**TG 16:0_37:0**

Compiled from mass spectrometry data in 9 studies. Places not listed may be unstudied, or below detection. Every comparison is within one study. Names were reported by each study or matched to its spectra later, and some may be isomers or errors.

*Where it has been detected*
blood plasma (Homo sapiens)	3 studies
blood serum (Homo sapiens)	1 study
umbilical cord blood plasma (Homo sapiens)	1 study
T-47D cells (Homo sapiens)	1 study
A549 cells (Homo sapiens)	1 study
bone marrow-derived macrophages (Mus musculus)	1 study
liver (Mus musculus)	1 study

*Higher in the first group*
TLR3 ligand (48 h) vs no ligand, both preloaded with acetylated LDL, in bone marrow-derived macrophages from male C57BL/6J mice: 4.3-fold (n=4)
TLR4 ligand (48 h) vs no ligand, both preloaded with acetylated LDL, in bone marrow-derived macrophages from male C57BL/6J mice: 8.8-fold (n=4)
TLR7 ligand (48 h) vs no ligand, both preloaded with acetylated LDL, in bone marrow-derived macrophages from male C57BL/6J mice: 5.6-fold (n=4)
TLR2 ligand (24 h) vs untreated, in bone marrow-derived macrophages differentiated in culture from C57BL/6J mice: 1.6-fold (n=4)
TLR3 ligand (24 h) vs untreated, in bone marrow-derived macrophages differentiated in culture from C57BL/6J mice: 2.5-fold (n=4)
TLR4 ligand (24 h) vs untreated, in bone marrow-derived macrophages differentiated in culture from C57BL/6J mice: 3-fold (n=4)
TLR9 ligand (24 h) vs untreated, in bone marrow-derived macrophages differentiated in culture from C57BL/6J mice: 1.7-fold (n=4); this study has 5 more such comparisons
TLR2 ligand (48 h) vs untreated, in bone marrow-derived macrophages from C57BL/6J mice: 3.2-fold (n=4)
TLR3 ligand (48 h) vs untreated, in bone marrow-derived macrophages from C57BL/6J mice: 24-fold (n=4)
TLR4 ligand (48 h) vs untreated, in bone marrow-derived macrophages from C57BL/6J mice: 24-fold (n=4)
TLR7 ligand (48 h) vs untreated, in bone marrow-derived macrophages from C57BL/6J mice: 19-fold (n=4); this study has 2 more such comparisons
interferon-beta vs untreated, in bone marrow-derived macrophages from C57BL/6J mice, wild-type: 2.3-fold (n=4)
interferon-gamma vs untreated, in bone marrow-derived macrophages from C57BL/6J mice, wild-type: 2.2-fold (n=4)
TLR3 ligand vs untreated, in bone marrow-derived macrophages from C57BL/6J mice, wild-type: 12-fold (n=4)
TLR4 ligand vs untreated, in bone marrow-derived macrophages from C57BL/6J mice, wild-type: 13-fold (n=4); this study has 4 more such comparisons

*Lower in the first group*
chronic 10% CCl4 vs olive oil control, in liver of adult male mice: 1.5-fold (n=6)
giredestrant plus palbociclib (7 days) vs DMSO, in human T-47D breast cancer cells: 1.5-fold (n=4)